# FAM195B (HCG1818442, isoform CRA_a), Homo sapiens

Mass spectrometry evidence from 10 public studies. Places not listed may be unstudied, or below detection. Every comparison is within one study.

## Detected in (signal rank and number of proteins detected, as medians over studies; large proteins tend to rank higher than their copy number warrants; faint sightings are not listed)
T2 cells — #2600 of 4700 (1 study)
prefrontal cortex — #4200 of 8500 (1 study)
SUM159PT cells — #4100 of 7200 (1 study)
MDA-MB-231 cells — #4000 of 6600 (1 study)
kidney tubular epithelial cells — #4700 of 9200 (1 study)
ARPE-19 cells — #4500 of 8300 (1 study)
MDA-MB-468 cells — #4100 of 6700 (1 study)
MCF7 cells — #5000 of 8600 (1 study)
breast tumor — #4500 of 6700 (1 study)

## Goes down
day 17 of differentiation vs day 0 iPSCs — human Ff-I01 iPSCs differentiated into hepatocyte-like cells in 2D culture — 1.9× (n=2)

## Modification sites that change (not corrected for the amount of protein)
S21 phosphorylation (I3L3A7): SCF (30 min) vs untreated — human skin-derived mast cells cultured from skin — 2.4× higher (n=3)
S21 phosphorylation (I3L3A7): SCF (30 min) vs untreated — human skin-derived mast cells cultured from foreskin tissue — 2.4× higher (n=3)